**Cricetulus griseus Gnb1 (Guanine nucleotide binding protein (G protein), beta 1) [G3I1X8]**

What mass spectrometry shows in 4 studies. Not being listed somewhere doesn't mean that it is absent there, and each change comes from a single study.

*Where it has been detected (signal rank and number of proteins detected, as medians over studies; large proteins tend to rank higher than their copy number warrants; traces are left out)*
  CHO-K1GS cells; #320 of 4700 (1 study)
  CHO-K1 cells; #490 of 3700 (4 studies, 310 to 1200)

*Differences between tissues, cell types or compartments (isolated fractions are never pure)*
  Cricetulus griseus CHO-K1 cells | small extracellular vesicles vs microvesicles, late death phase | 7.5x lower (n=2)